Title: PA4434 – Probable oxidoreductase, Pseudomonas aeruginosa

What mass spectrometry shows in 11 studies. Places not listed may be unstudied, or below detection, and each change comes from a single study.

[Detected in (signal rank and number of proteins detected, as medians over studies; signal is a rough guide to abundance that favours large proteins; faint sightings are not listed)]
cultured cells | rank 690 of 2800 (9 studies, middle half 610 to 960)
cultured cells (Pseudomonas aeruginosa with Pseudomonas phage WCHPA-P1) | rank 950 of 3400 (1 study)
cultured cells (Pseudomonas aeruginosa with Pseudomonas phage phiKZ) | rank 1300 of 3000 (2 studies, 930 to 1600)
intracellular in epithelial cells (Pseudomonas aeruginosa with Homo sapiens) | rank 2400 of 4200 (1 study)

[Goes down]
oxaborole-resistant mutant 11 vs wild type — Pseudomonas aeruginosa cultured in LB medium to early stationary phase — 1.5x (n=4)